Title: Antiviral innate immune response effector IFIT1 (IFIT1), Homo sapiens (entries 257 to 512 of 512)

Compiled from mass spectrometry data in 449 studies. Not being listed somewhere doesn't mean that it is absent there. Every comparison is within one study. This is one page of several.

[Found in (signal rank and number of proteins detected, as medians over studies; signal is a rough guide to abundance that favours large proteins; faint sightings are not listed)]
* skin organoid epidermis — rank 4400 of 7100 (1 study)
* glioma stem cells — rank 4900 of 8500 (2 studies, 4800 to 5000)
* KCNR cells — rank 5000 of 8700 (1 study)
* EA.hy926 cells — rank 4700 of 7900 (2 studies, 3600 to 5900)
* MAST109 cells — rank 5100 of 8700 (1 study)
* SH-SY5Y cells — rank 5300 of 9200 (2 studies, 5200 to 5300)
* placenta barrier model — rank 4700 of 7000 (1 study)
* lymphoma cell lines — rank 5300 of 9100 (1 study)
* skin tumor — rank 4500 of 6500 (1 study)
* HEK293T cells — rank 5600 of 9600 (3 studies, 910 to 5800)
* articular chondrocytes — rank 4800 of 7200 (1 study)
* PSN1 cells — rank 5400 of 8900 (1 study)
* urothelial cells — rank 5000 of 7500 (1 study)
* urothelial cells (Homo sapiens with BK polyomavirus) — rank 5000 of 7500 (1 study)
* giant cell tumor of bone cells — rank 4900 of 7000 (1 study)
* Huh7 cells — rank 5400 of 8600 (2 studies, 3200 to 7600)
* OV81.2 cells — rank 5000 of 7200 (1 study)
* K562 cells — rank 5500 of 8100 (1 study)
* LPS141 cells — rank 5600 of 8200 (1 study)
* HT-1080 cells — rank 5600 of 8200 (1 study)
* SK-MEL-2 cells — rank 5600 of 8000 (1 study)
* SK-MEL-28 cells — rank 7300 of 11000 (1 study)

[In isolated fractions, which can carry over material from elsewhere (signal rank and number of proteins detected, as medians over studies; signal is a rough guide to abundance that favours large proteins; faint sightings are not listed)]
* fibroblasts, cytosol (Homo sapiens with Murine respirovirus) — rank 100 of 5900 (1 study)
* fibroblasts, organelles (Homo sapiens with Murine respirovirus) — rank 240 of 6700 (1 study)
* virions (Human betaherpesvirus 5 with Homo sapiens) — rank 310 of 2800 (1 study)
* fibroblasts, nucleus (Homo sapiens with Murine respirovirus) — rank 530 of 6600 (1 study)
* vascular smooth muscle cells, extracellular vesicles — rank 480 of 3900 (1 study)
* dermal fibroblasts, extracellular matrix — rank 340 of 1400 (1 study)
* spinal cord, synaptoneurosomes — rank 690 of 5500 (1 study)
* SiHa cells, cytoplasm — rank 460 of 2200 (1 study)
* cerebral cortex, microvessels — rank 770 of 6100 (1 study)
* MCF-7 cells, extracellular vesicles — rank 550 of 2100 (1 study)
* angular gyrus, sarkosyl-insoluble fraction — rank 2200 of 7500 (1 study)

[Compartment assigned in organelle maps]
* dense cytosol — MRC-5 cells, fibroblasts

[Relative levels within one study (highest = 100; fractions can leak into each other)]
* upper aerodigestive tract cancer cell lines 100, pleura cancer cell lines 83, urinary tract cancer cells 66, thyroid cancer cells 56, down to bone cancer cell lines 17
* BT-549 cells 100, HCC1937 cells 85, HCC1187 cells 63, HCC70 cells 63, down to SK-BR-3 cells 23
* HCC38 cells 100, MDA-MB-157 cells 67, BT-20 cells 27, HCC1143 cells 25, down to CAL-51 cells 18
* MDA-MB-231 cells 100, HCC1937 cells 89, BT-549 cells 33, MDA-MB-453 cells 24, down to HCC2157 cells 18
* foreskin fibroblasts 100, embryoid bodies 20, induced pluripotent stem cells 15
* foreskin fibroblasts 100, embryoid bodies 31, embryonic stem cells 27
* foreskin fibroblasts 100, embryoid bodies 40, embryonic stem cells 29
* SK-MEL-3 cells 100, RPMI-7951 cells 22, SH-4 cells 12, SK-MEL-1 cells 8, down to A375 cells 7
* COG-LL-356h cells 100, CCRF-SB cells 61, COG-LL-355h cells 26, NALM-6 cells 22, down to TMD5 cells 3
* SU.86.86 cells 100, TT cells 2, KYSE-270 cells 2
* CAL-33 cells 100, SK-N-AS cells 4, HEK293T cells 2, Jurkat cells 1
* stromal vascular fraction 100, white adipose tissue 63, adipocytes 43
* RPE1 cells 100, U2OS cells 22, HCT116 cells 16, HEK293T cells 10
* A431 cells 100, NCI-H1975 cells 99, LPS141 cells 16, SK-MEL-2 cells 15, down to BLM cells 8
* Panc 10.05 cells 100, SW1990 cells 60, PANC-1 cells 28, HPAC cells 26, down to AsPC-1 cells 8
* GAMG cells 100, RKO cells 1, Jurkat cells 1, MCF7 cells 1, down to A549 cells 1
* A2780 cells 100, KURAMOCHI cells 58, CaOV3 cells 35, OVSAHO cells 21, down to SK-OV-3 cells 10
* MDA-MB-231 cells 100, BT-549 cells 60, MCF10A cells 1

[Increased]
* human 1BR3-hTERT immortalized fibroblasts | 6 Gy irradiation (48 h) vs untreated, in PBRM1 knockout cells | 1.7× (n=2)
* human A431 epidermoid carcinoma cells | gefitinib (48 h) vs untreated, both with control siRNA | 1.6× (n=3)
* human A549 cells | PR8 wild-type influenza A virus infection vs mock | quantified only in PR8 wild type (n=6)
* human A549 cells | PR8 virus with NS1 F103/M106 infection vs mock | quantified only in FM G184 (n=6)
* human A549 cells | NS1 G184R vs NS1 G184 virus (S103/I106 background) | 1.7× (n=6)
* human A549 cells | NS1 G184R vs NS1 G184 virus (F103/M106 background) | 27× (n=6)
* human A549 cells | NS1 G184R vs NS1 G184 virus (dsRNA-binding mutant, F103/M106 background) | 50× (n=6)
* human A549 cells expressing doxycycline-induced V5-tagged proteins | IFNα (500 U/ml, 16 h) vs no IFNα, in V5-EGFP expressing cells | quantified only in EGFP IFN (n=3)
* human A549 cells with doxycycline-induced expression of a V5-tagged protein | interferon alpha (500 U/mL, 16 h) vs untreated, in eGFP-expressing cells | quantified only in eGFP IFN (n=3)
* human A549 lung adenocarcinoma cells | bleomycin (60 ug/mL, 72 h) vs DMSO control | 2.9× (n=5)
* human A549 cells | influenza A virus infection (18 h) vs mock | 16× (n=3)
* human A549 lung epithelial cells carrying an ISG15-promoter Renilla reporter (AIR cells) | wild-type IFN-beta 1x vs mock | 14× (n=3)
* human A549 lung epithelial cells carrying an ISG15-promoter Renilla reporter (AIR cells) | wild-type IFN-beta 10x vs mock | 120× (n=3)
* human A549 lung epithelial cells carrying an ISG15-promoter Renilla reporter (AIR cells) | IFN-beta deltaS13 1x vs mock | 76× (n=3)
* human A549 lung epithelial cells carrying an ISG15-promoter Renilla reporter (AIR cells) | IFN-beta deltaS13 10x vs mock | 260× (n=3)
* human A549 lung epithelial cells carrying an ISG15-promoter Renilla reporter (AIR cells) | IFN-beta deltaS13 vs wild-type IFN-beta, both at 1x dose | 5.6× (n=3)
* human stem cell-derived lung alveolar type II epithelial cells | nsp15 H235A EndoU mutant vs wild-type SARS-CoV-2 (48 h) | 5× (n=3)
* human stem cell-derived lung alveolar type II epithelial cells | nsp15 H235A EndoU mutant vs wild-type SARS-CoV-2 (72 h) | 6.3× (n=3)
* human stem cell-derived lung alveolar type II epithelial cells | nsp15 K290A EndoU mutant vs wild-type SARS-CoV-2 (72 h) | 7.3× (n=3)
* human acute myeloid leukaemia cells | TGS1 knockdown vs control shRNA | 3× (n=3)
* primary B cells isolated from human peripheral blood and cultured | EBV infection (2 days) vs uninfected | 4.5× (n=3)
* primary B cells isolated from human peripheral blood and cultured | EBV infection (4 days) vs uninfected | 7× (n=3)
* primary B cells isolated from human peripheral blood and cultured | EBV infection (7 days) vs uninfected | 6.6× (n=3)
* primary B cells isolated from human peripheral blood and cultured | EBV infection (14 days) vs uninfected | 5.3× (n=3)
* primary B cells isolated from human peripheral blood and cultured | EBV infection (28 days) vs uninfected | 4.9× (n=3)
* purified blood neutrophil granulocytes from humans | chronic granulomatous disease vs healthy | 5.2× (n=5)
* cultured human brain endothelial cells | interferon gamma vs untreated | quantified only in Brain IFNγ (n=3)
* human BT-12 atypical teratoid/rhabdoid tumor cells | KIF3A knockdown vs control siRNA | 3.5× (n=4)
* human BT-549 breast cancer cells vs human MCF-10A breast epithelial cells | BT-549 triple-negative breast cancer cells vs non-tumorigenic MCF-10A cells | 48× (n=9)
* human BxPC-3 pancreatic ductal adenocarcinoma cells | RS-35d (20 µM, 24 h) vs DMSO vehicle | 57× (n=3)
* human Caco-2 cells | SARS-CoV-2 infection (24 h) vs mock | 4.5× (n=3)
* human Calu-3 cells | SARS-CoV-2 infection (24 h) vs mock | 1.4× (n=3)
* human Calu-3 lung adenocarcinoma cells | ancestral SARS-CoV-2 (3 days) vs UV-inactivated ancestral virus | 4.4× (n=3)
* human Calu-3 lung adenocarcinoma cells | ancestral SARS-CoV-2 (3 days) vs not infected | 4.5× (n=3)
* human Calu-3 lung adenocarcinoma cells | alpha variant SARS-CoV-2 (3 days) vs not infected | 4.3× (n=3)
* human Calu-3 lung adenocarcinoma cells | ancestral SARS-CoV-2 (7 days) vs UV-inactivated ancestral virus | 3.5× (n=3); this study has 2 more such comparisons
* primary human CD4 T cells | 100 U interferon-beta vs vehicle at time point 6 | quantified only in 100U t6 (n=4)
* primary human CD4 T cells | 1000 U interferon-beta vs vehicle at time point 6 | quantified only in 1000U t6 (n=4)
* primary human CD4 T cells | 100 U interferon-beta vs vehicle at time point 7 | quantified only in 100U t7 (n=4)
* primary human CD4 T cells | 1000 U interferon-beta vs vehicle at time point 7 | quantified only in 1000U t7 (n=4)
* human cultured cells | influenza A virus infection vs mock | 9.5× (n=3)
* secreted proteins in conditioned medium of cultured human cells | STM METTL3 inhibitor vs DMSO | 1.5× (n=4)
* cultured human cells | STM METTL3 inhibitor vs DMSO | 1.8× (n=4)
* subcellular fractions of human fibroblast cells | Sendai virus infection vs uninfected | 5× (n=3)
* human fibroblast cells | Sendai virus (4 h) vs uninfected | 1.9× (n=2)
* human fibroblast cells | Sendai virus (6 h) vs uninfected | 4.4× (n=2)
* human fibroblast cells | Sendai virus (8 h) vs uninfected | 7.1× (n=2)
* human gingival fibroblasts cultured in vitro | HSV-1 infection 36 h vs 0 h | 27× (n=3)
* human gingival fibroblasts cultured in vitro | HSV-1 infection 48 h vs 0 h | 28× (n=3)
* human gingival fibroblasts cultured in vitro | HSV-1 infection 72 h vs 0 h | 29× (n=3)
* human GSC456 glioblastoma stem cells | YRDC knockdown vs control knockdown, both in high threonine medium | 1.9× (n=4)
* human HaCaT keratinocyte cell pellets | IL-1β vs vehicle control | 5.8× (n=5)
* human HAP1 cells | USP18 knockout vs wild type, both treated with IFN | 10× (n=3)
* human HAP1 cells | IFNα2a vs untreated, in USP18 knockout | quantified only in KO + IFN (n=3)
* human HAP1 wild-type cells | IFNγ vs untreated | 5× (n=3)
* human HFF-1 foreskin fibroblasts | HCMV infection (48 h) vs mock, in wild-type cells | 37× (n=4)
* human HFF-1 foreskin fibroblasts | HCMV infection (72 h) vs mock, in wild-type cells | 19× (n=4)
* human HFF-1 foreskin fibroblasts | HCMV infection (48 h) vs mock, in ZAP knockout cells | 37× (n=4)
* human HFF-1 foreskin fibroblasts | HCMV infection (72 h) vs mock, in ZAP knockout cells | 19× (n=4)
* human HFFF-TERT fibroblasts | MG132 (from 2 h after infection) vs no MG132, in vaccinia virus infection at 12 h | 3.3× (n=3)
* human HFFF-TERT telomerase-immortalised foreskin fibroblasts | MVA infection (4 h) vs mock-infected | 1.5× (n=2)
* human HFFF-TERT telomerase-immortalised foreskin fibroblasts | MVA infection (12 h) vs mock-infected | 1.5× (n=2)
* human HFFF-TERT telomerase-immortalised foreskin fibroblasts | MVA infection with cytosine arabinoside (18 h) vs mock-infected | 5.3× (n=2)
* human HFFF-TERT telomerase-immortalised foreskin fibroblasts | heat-inactivated MVA (18 h) vs mock-infected | 23× (n=2)
* secreted proteins in serum-free conditioned medium of human HS-5 bone marrow stromal cells | LYN knockout vs wild type | quantified only in LYN KO (n=3)
* human HT-29 colorectal adenocarcinoma cells | 50 µM mitragynine (24 h) vs DMSO vehicle | 1.5× (n=5)
* cultured human umbilical vein endothelial cells | interferon gamma vs untreated | 12× (n=3)
* human imBMEP-A immortalized bone marrow erythroid progenitor cells | day 7 vs day 0 of differentiation | quantified only in Day 7 (n=8)
* NP-40-insoluble fraction of human IMR90 lung fibroblasts | replicative senescent vs proliferative | 1.6× (n=4)
* proliferative early-passage human IMR90 lung fibroblasts | DMAG-17 (3 days) vs untreated | 2.4× (n=3)
* proliferative early-passage human IMR90 lung fibroblasts | serum starvation (0.01% FBS, 1 day) vs complete medium | 1.5× (n=3)
* human IMR90 lung fibroblasts | replicative senescence vs proliferative cells | 2.1× (n=4)
* human IMR90 lung fibroblasts | replicative senescence vs proliferative | 1.6× (n=4)
* small extracellular vesicles from the supernatant of human iPSC-derived astrocytes | TNFα and IL-1β stimulation (7 days) vs unstimulated | 71× (n=5)
* small extracellular vesicles from the supernatant of human iPSC-derived astrocytes | TNFα and IL-1β stimulation (14 days) vs unstimulated | 89× (n=5)
* human iPSC-derived cardiomyocytes | day 60 vs day 5 of maturation, cTnC D65A mutant | quantified only in D65A day 60 flat (n=3)
* human induced pluripotent stem cells differentiated into keratinocytes in culture | day 17 of differentiation vs day 0 | quantified only in Day 17 (n=5)
* human induced pluripotent stem cells differentiated into keratinocytes in culture | passage 0 vs day 17 of differentiation | 8.9× (n=5)
* human iPSC-derived macrophages (KOLF2 line) differentiated in culture | LPS (6 h) vs unstimulated | 3.2× (n=3)
* human iPSC-derived macrophages (KOLF2 line) differentiated in culture | LPS (24 h) vs unstimulated | 3.4× (n=3)
* human jejunal enteroids derived from adult stem cells | apical-out suspension culture vs Matrigel culture, both in differentiation medium for 6 days | quantified only in Apical-out enteroids (n=4)
* human JeKo-1 mantle cell lymphoma cells with CRISPR activation | RNF19B activation vs non-targeting control, both after CTL019 CAR-T cells | 2.6× (n=3)
* immortalized human KM155C25 skeletal muscle satellite cells | differentiation day 3 (72 h) vs proliferating myoblasts (day -1) | 2.1× (n=3)
* immortalized human KM155C25 skeletal muscle satellite cells | differentiation day 4 (96 h) vs proliferating myoblasts (day -1) | 3.9× (n=3)
* human MCF7 breast cancer cells | NANS knockdown (sgNANS #2) vs sgNC control | 2.2× (n=3)
* human MDA-MB-231 breast cancer cells | palbociclib (7 days) vs DMSO, in serum-containing medium | 2.5× (n=2)
* human MDA-MB-231 breast cancer cells | palbociclib (7 days) vs DMSO, serum-free medium for the last 24 h | 1.9× (n=3)
* serum-free culture medium of human MDA-MB-231 breast cancer cells | palbociclib (7 days) vs DMSO | 1.7× (n=3)
* human MDA-MB-231 breast cancer cells vs human MCF-10A breast epithelial cells | MDA-MB-231 triple-negative breast cancer cells vs non-tumorigenic MCF-10A cells | 78× (n=9)
* human MDA-MB-231 triple-negative breast cancer cells | radioresistant vs parental (radiosensitive) | 11× (n=3)
* human MDA-MB-468 breast cancer cells | CD44 siRNA knockdown vs control | 1.4× (n=3)
* human MHH-ES-1 Ewing sarcoma cells with doxycycline-inducible EWSR1-FLI1 shRNA | doxycycline-induced EWSR1-FLI1 knockdown vs untreated | 2.7× (n=3)
* human monocyte-derived dendritic cells differentiated in culture from blood monocytes | LPS (4 h) vs untreated | 11× (n=5)
* in vitro polarized macrophages derived from blood monocytes of healthy donors | M1 polarization (LPS + IFN-gamma) vs M2 polarization (IL-4 + IL-13) | 24× (n=3)
* human monocyte-derived M1 macrophages (M-CSF differentiated, then LPS and IFN-γ for 2 days) | extracellular ORF8 (48 h) vs mock | 1.8× (n=3)
* monocyte-derived myeloid cells from healthy human blood donors | CAF-induced MDSC vs immature dendritic cells | quantified only in CAF-induced MDSC (n=3)
* human primary myoblasts from quadriceps muscle | Zika virus Pf13 (48 h) vs mock-infected | quantified only in Pf13 48 h (n=3)
* primary human nasal epithelial cells differentiated at air-liquid interface | SARS-CoV-2 infection (72 h) vs mock infection | 25× (n=6)
* human NCI-H1944 lung adenocarcinoma cells | IFN-γ (24 h) vs no IFN-γ, both with negative control siRNA | 1.4× (n=3)
* human NCI-H1944 lung adenocarcinoma cells | IFN-γ (48 h) vs no IFN-γ, both with negative control siRNA | 1.4× (n=3)
* human NCI-H1944 lung adenocarcinoma cells | IFN-γ (48 h) vs no IFN-γ, both with PTP4A1 siRNA | 1.5× (n=3)
* purified blood neutrophils from humans | sickle cell disease vs healthy | 85× (n=4)
* human N/TERT keratinocytes grown on fibronectin-coated dishes for 96 h | HPV8 E7 expression vs empty vector | 3.6× (n=6)
* human OCI-Ly8 diffuse large B cell lymphoma cells | DOT1L inhibitor vs DMSO | 5.1× (n=4)
* human OCI-Ly8 diffuse large B cell lymphoma cells | EZH2 inhibitor vs DMSO | 6.6× (n=4)
* human OCI-Ly8 diffuse large B cell lymphoma cells | DOT1L inhibitor plus EZH2 inhibitor vs DMSO | 3.7× (n=4)
* human epithelial ovarian cancer cells | re-adherent cells vs spheroids | 1.5× (n=3)
* human OVCAR-8 ovarian cancer cells | ATG9A knockout vs sgGAL4 control | 4.1× (n=3)
* human pancreatic ductal adenocarcinoma cells | sotorasib (3 days) vs DMSO | 1.6× (n=3)
* patient-derived glioblastoma cell lines grown as neurospheres | CHI3L1 overexpression vs empty vector | 3.5× (n=5)
* human PaTu-8902 pancreatic cancer cells | 500 nM brequinar (7 days) vs DMSO | 1.8× (n=3)
* human PC-3 prostate cancer cells | long-term zinc treatment vs untreated | 5.4× (n=3)
* conditioned medium of placenta-derived mesenchymal stromal cells from human donors | IL-1β priming vs unprimed | 4× (n=3)
* human PSN1 pancreatic cancer cells | JNJ-64619178 plus indisulam (96 h) vs DMSO | 1.6× (n=8)
* human ReNcell neural stem cells differentiated into neurons | day 3 vs day 0 of neuronal induction, 2D culture | 2.3× (n=2)
* human ReNcell neural stem cells differentiated into neurons | day 8 vs day 0 of neuronal induction, 2D culture | 3.7× (n=2)
* human ReNcell neural stem cells differentiated into neurons | day 18 vs day 0 of neuronal induction, 2D culture | 2.8× (n=2)
* human ReNcell neural stem cells differentiated into neurons | day 3 vs day 0 of neuronal induction, 3D culture | 2.3× (n=2); this study has 2 more such comparisons
* human SH-SY5Y neuroblastoma cells | differentiation for 10 days vs undifferentiated, wild type | 3.7× (n=3)
* full-thickness skin biopsies from leg wounds of healthy older adults | 2 days after wounding vs 1 day after wounding | 1.4× (n=14)
* full-thickness skin biopsies from leg wounds of healthy older adults | 7 days after wounding vs 1 day after wounding | 1.4× (n=14)
* human SK-N-SH neuroblastoma cells | Japanese encephalitis virus infection vs mock | 53× (n=3)
* human SK-N-SH neuroblastoma cells | West Nile virus infection vs mock | 16× (n=3)
* human SKOV3-IP1 ovarian cancer cells | 500 nM decitabine vs untreated | 26× (n=3)
* human SNU-C5 colorectal cancer cells | IFNγ priming vs no priming, both infected with EPEC-0 for 2 h | 2.5× (n=2)
* human SNU-C5 colorectal cancer cells | IFNγ priming vs no priming, both infected with EPEC-1 for 2 h | 2.2× (n=2)
* laser-microdissected grey matter of temporal cortex from human post-mortem brain | semantic dementia vs non-demented controls | 1.7× (n=22)
* human THP-1 cells | Semliki Forest virus infection vs mock | quantified only in SFV infected (n=4)
* human THP-1 monocytic cells | interferon alpha (10 ng/mL, 16 h) vs untreated | 4.1× (n=3)
* PMA-differentiated human THP-1 cells expressing dCas9-KRAB (CRISPRi) | LPS (100 ng/ml, 8 h) vs unstimulated | 12× (n=6)
* human THP-1 monocytic cells | 40 nM bis-HTE-dd-cGAMP for 18 h vs untreated | quantified only in bis-HTE-dd-cGAMP (n=4)
* PMA-differentiated human THP-1 macrophages | MVA infection with cytosine arabinoside (12 h) vs mock-infected (12 h) | 2.7× (n=2)
* PMA-differentiated human THP-1 macrophages | heat-inactivated MVA (12 h) vs mock-infected (12 h) | 13× (n=2)
* serum-free conditioned medium from PMA-differentiated human THP-1 macrophages | M1 polarisation (IFN-γ and LPS) vs unpolarised M0 | quantified only in M1 (n=3)
* human TOV-112D ovarian cancer cells treated with transfection reagent | tRNALeu(TAA) transfection vs no tRNA, both with 100 nM camptothecin | 21× (n=3)
* trophoblast organoids derived from human trophoblast stem cells | BAP1 overexpression vs control | quantified only in Organoid BAP1-OE (n=3)
* human U251 glioblastoma cells under continuous temozolomide treatment | temozolomide for 6 days vs untreated | 2.1× (n=5)
* human U251 glioblastoma cells under continuous temozolomide treatment | temozolomide for 10 days vs untreated | 2.2× (n=5)
* human U251 glioblastoma cells under continuous temozolomide treatment | temozolomide for 13 days vs untreated | 2× (n=5)
* human U-2 OS osteosarcoma cells | 32 °C vs 37 °C in non-silencing control cells | 13× (n=4)
* human U-2 OS osteosarcoma cells | 32 °C vs 37 °C in CPSF6 knockdown cells | 4.4× (n=4)
* human U-2 OS osteosarcoma cells | IFN-γ (24 h) vs untreated control at 24 h | quantified only in IFN-γ 24 h (n=3)

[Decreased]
* human 22Rv1 prostate cancer cells vs human RWPE-1 benign prostate epithelial cells | 22Rv1 prostate cancer cells vs benign RWPE-1 cells, both in MEM | quantified only in RWPE-1 MEM (n=3)
* migrasomes purified from human 786-O renal carcinoma cells | ITM2B knockdown vs control | 1.7× (n=3)
* human A375 melanoma cells | riboflavin-deficient vs 1 µM riboflavin medium, 144 h | 1.8× (n=5)
* human A549 lung adenocarcinoma cells pre-treated with interferon alpha | RTCB knockout vs non-targeting control, both pre-treated with interferon alpha | 1.6× (n=4)
* human ASC/TERT1 adipose-derived mesenchymal stem cells carrying an empty vector | osteogenic induction for 14 days vs growth medium (day 0), mock control cells | 5.1× (n=3)
* human ASC/TERT1 adipose-derived mesenchymal stem cells carrying a control shRNA vector | osteogenic induction for 14 days vs growth medium (day 0), control shRNA cells | 5.4× (n=3)
* CT5-3hTERT cancer-associated fibroblast spheroids | everolimus vs DMSO | 1.6× (n=3)
* patient-derived GNS166 glioma stem cells cultured as adherent neural stem cell cultures | 5 µM FRB44 vs untreated | 1.7× (n=4)
* patient-derived GNS166 glioma stem cells cultured as adherent neural stem cell cultures | 5 µM FRB56 vs untreated | 1.8× (n=4)
* human HEK293 wild-type cells | hypoxia (1% O2, 1 week) vs normoxia (21% O2) | 1.5× (n=3)
* human HEK cells with inducible His-tagged SPG7 | doxycycline-induced SPG7 E409Q vs uninduced (DMSO) | 2.9× (n=5)
* 3D spheroids of primary human hepatocytes | serum-free substitute vs fetal bovine serum at seeding, 1 week culture | 1.7× (n=4)
* human HFFF-TERT fibroblasts | vaccinia virus 4 h vs 18 h mock | 1.8× (n=3)
* human HFFF-TERT fibroblasts | vaccinia virus 6 h vs 18 h mock | 2.1× (n=3)
* human HFFF-TERT fibroblasts | vaccinia virus 8 h vs 18 h mock | 2.2× (n=3)
* human HFFF-TERT fibroblasts | vaccinia virus 12 h vs 18 h mock | 2.6× (n=3); this study has 2 more such comparisons
* human induced pluripotent stem cells 201B7 vs human dermal fibroblasts HDF1388 in culture | iPSC 201B7 vs parental dermal fibroblasts | quantified only in Fibroblasts (n=3)
* human JeKo-1 mantle cell lymphoma cells with CRISPR activation | RNF19B activation vs non-targeting control | 30× (n=3)
* human JeKo-1 mantle cell lymphoma cells with CRISPR activation | CTL019 CAR-T cells (3 days) vs no CAR-T cells, non-targeting control | 2.4× (n=3)
* human KGN granulosa tumor cells | PUM2 siRNA vs non-targeting siRNA | 2.2× (n=3)
* liver tissue of hepatocellular carcinoma patients | hepatocellular carcinoma tumor vs matched adjacent non-tumor tissue | 3.3× (n=8)
* human LX-2 hepatic stellate cell line lysates | TGF-β1 vs untreated | 1.6× (n=6)
* conditioned medium of human LX-2 hepatic stellate cell line | TGF-β1 vs untreated | 2.7× (n=4)
* human MCF7 breast cancer cells | co-culture with MDA-MB-231 cells (24 h, Transwell) vs culture alone | 1.7× (n=3)
* human MCF7 breast cancer cells | long-term estrogen-deprived (LTED) cells in their own estrogen-free medium vs parental cells in normal medium | quantified only in parental (n=3)
* human MCF7 breast cancer cells | tamoxifen-resistant (TAMR) cells with 4-hydroxytamoxifen vs parental cells in normal medium | quantified only in parental (n=3)
* human MCF7 breast cancer cells | long-term estrogen deprivation vs parental regular medium | 20× (n=3)
* primary human monocyte-derived macrophages differentiated in vitro from blood CD14+ monocytes | M2a (M-CSF, then IL-4 and IL-13) vs M1 (GM-CSF, then LPS and IFN-γ) | 57× (n=4)
* primary human monocyte-derived macrophages differentiated in vitro from blood CD14+ monocytes | M2c (M-CSF, then IL-10) vs M1 (GM-CSF, then LPS and IFN-γ) | quantified only in M1 (n=4)
* human PANC-1 pancreatic carcinoma cells | vvDD-IL15 vaccinia virus infection vs mock | 2.5× (n=4)
* human PANC-1 pancreatic carcinoma cells | vvDD-IL2 vaccinia virus infection vs mock | 2.5× (n=4)
* human RD embryonal rhabdomyosarcoma cells | STAU1 knockdown vs control | 3× (n=3)
* human RWPE-1 benign prostate epithelial cells | KSFM vs MEM culture medium in RWPE-1 cells | 2.1× (n=3)
* human T-5H-FC#1 myxoid liposarcoma model cells transduced with lentiviral shRNA, grown as adherent monolayer cultures | GPX1 shRNA knockdown vs non-targeting control shRNA | 3.5× (n=3)
* PMA-differentiated human THP-1 macrophages stimulated with LPS and IFNγ for 3 h | 2-bromopalmitate vs DMSO vehicle | 2.1× (n=3)
* PMA-differentiated human THP-1 macrophages | fucoidan (50 µg/ml) vs no fucoidan, both M1-like polarized | 2× (n=3)
* human U251 glioblastoma cells | 10 µM ALGERNON (72 h) vs untreated | 1.8× (n=3)
* human U-2 OS osteosarcoma cells | CPSF6 knockdown vs non-silencing control, both at 37 °C | 1.7× (n=4)
* human U-2 OS osteosarcoma cells | CPSF6 knockdown vs non-silencing control, both at 32 °C | 5.6× (n=4)
* human UM-Chor1 chordoma cells expressing Cas9 | TBXT-inhibiting DARPin D4 vs control DARPin E3_5, both with non-targeting sgRNA | 7× (n=3)
* human UM-Chor1 chordoma cells expressing Cas9 | TBXT-inhibiting DARPin D4 vs control DARPin E3_5, both with IGFBP3 knockout | 3× (n=3)

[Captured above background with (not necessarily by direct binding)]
* Strep-Tactin pull-downs from human A549 lung epithelial cells transfected with plasmids and stimulated with interferon-alpha | Nsp3 (transmembrane segments deleted) pull-down vs empty vector control | 2.4× (n=3)
* XO44 probe pull-downs from human MV4-11 cells | 1 µM XO44 probe vs no probe (DMSO only) | quantified only in Probe only (n=2)
* streptavidin pull-downs from human cells with doxycycline-induced NRAS Q61R expression after 14 days of senescence induction | 673A-Ald probe pull-down vs DMSO no-probe control | 3.6× (n=4)
* nucleic acid affinity pull-downs from lysates of human THP-1 cells | poly(A:U) vs poly(U) | quantified only in poly(A:U) (n=4)
* nucleic acid affinity pull-downs from lysates of human THP-1 cells | 5' triphosphate ssRNA vs 5' hydroxyl ssRNA | 710× (n=3)
* nucleic acid affinity pull-downs from lysates of human THP-1 cells | 5' cap ssRNA vs 5' hydroxyl ssRNA | 690× (n=3)
* nucleic acid affinity pull-downs from lysates of human THP-1 cells | 5' cap0 ssRNA vs 5' hydroxyl ssRNA | 490× (n=3); this study has 2 more such comparisons

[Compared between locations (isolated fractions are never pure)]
* Homo sapiens | primary adipocytes vs stromal vascular fraction | 2.3× lower (n=7)
* Homo sapiens CD4+ T cells | nucleus vs cytosol, resting cells | 3.3× lower (n=3)
* Homo sapiens CD4+ T cells | membrane/organelle fraction vs cytosol, resting cells | 3.2× lower (n=3)
* cortical brain tissue of healthy adult humans | isolated cerebral vessels vs bulk cortical tissue | 9.6× higher (n=4)
* Homo sapiens | fibroblasts vs iPSCs | 6.5× higher (n=3)
* Homo sapiens | foreskin fibroblasts vs H9 embryonic stem cells | 3.6× higher (n=3)
* Homo sapiens | foreskin fibroblasts vs HS980 embryonic stem cells | 3.3× higher (n=3)
* Homo sapiens | immortalized HCMEC/D3 cells vs primary HBMVEC | 8.1× higher (n=3)
* Homo sapiens | KURAMOCHI vs OVSAHO cells | 2.7× higher (n=6)
* Homo sapiens | KURAMOCHI vs NIHOVCAR3 cells | 4.9× higher (n=6)
* Homo sapiens | KURAMOCHI vs CAOV3 cells | 1.6× higher (n=6)
* sorted cells of the IDH1-mutant astrocytoma-derived line LGG275 after growth factor withdrawal | CD44-negative GLAST-negative oligodendrocyte-like cells vs CD44-positive GLAST-positive astrocyte-like cells | 2.3× lower (n=3)
* laser-microdissected formalin-fixed paraffin-embedded lung sections from people with idiopathic pulmonary fibrosis | blood vessels vs alveoli | 1.9× lower (n=3)

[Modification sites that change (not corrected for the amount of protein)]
* K392 GlyGly(K) remnant of ubiquitin and ISG15 conjugation (P09914): lipid droplets isolated from oleic acid-treated, Mycobacterium tuberculosis-infected human THP-1 macrophages | ISG15 knockdown vs control | 2× lower (n=3)